**Homo sapiens KCNIP4 (Kv channel-interacting protein 4)**

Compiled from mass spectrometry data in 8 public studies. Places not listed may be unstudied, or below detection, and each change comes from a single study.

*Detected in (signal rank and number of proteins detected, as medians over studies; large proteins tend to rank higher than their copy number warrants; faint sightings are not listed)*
- cerebellum  rank 1400 of 3300 (2 studies, 1200 to 1600)
- cerebral cortex  rank 2500 of 5500 (3 studies, 2300 to 2900)
- occipital cortex  rank 2700 of 3800 (1 study)
- temporal cortex  rank 3500 of 5300 (1 study)
- prefrontal cortex  rank 4800 of 8500 (1 study)

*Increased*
- day 2 vs day 0 of neuronal differentiation, in H9 human embryonic stem cells differentiating into induced neurons by NGN2 induction: 2.3× (n=2)
- day 4 vs day 0 of neuronal differentiation, in H9 human embryonic stem cells differentiating into induced neurons by NGN2 induction: 4.9× (n=2)
- day 6 vs day 0 of neuronal differentiation, in H9 human embryonic stem cells differentiating into induced neurons by NGN2 induction: 8.7× (n=2)
- day 8 vs day 0 of neuronal differentiation, in H9 human embryonic stem cells differentiating into induced neurons by NGN2 induction: 11× (n=2); this study has 2 more such comparisons